== Uncharacterized protein (TCDM_04953), Trypanosoma cruzi ==

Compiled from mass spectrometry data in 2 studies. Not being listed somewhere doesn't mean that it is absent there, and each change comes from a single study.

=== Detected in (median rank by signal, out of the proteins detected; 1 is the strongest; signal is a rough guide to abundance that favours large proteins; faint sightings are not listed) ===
- cultured cells; no. 600 of 3400 (2 studies, 470 to 740)

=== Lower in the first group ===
- Trypanosoma cruzi Sylvio X10 metacyclic trypomastigotes purified from culture vs Trypanosoma cruzi Sylvio X10 epimastigotes from axenic culture | metacyclic trypomastigotes vs epimastigotes | 9.4× (n=4)
- Trypanosoma cruzi Sylvio X10 amastigotes purified from infected H9-C2 cardiomyocyte cultures vs Trypanosoma cruzi Sylvio X10 epimastigotes from axenic culture | amastigotes vs epimastigotes | 11× (n=4)
- Trypanosoma cruzi Sylvio X10 cell culture-derived trypomastigotes from infected H9-C2 cardiomyocyte cultures vs Trypanosoma cruzi Sylvio X10 epimastigotes from axenic culture | cell-derived trypomastigotes vs epimastigotes | 5.3× (n=4)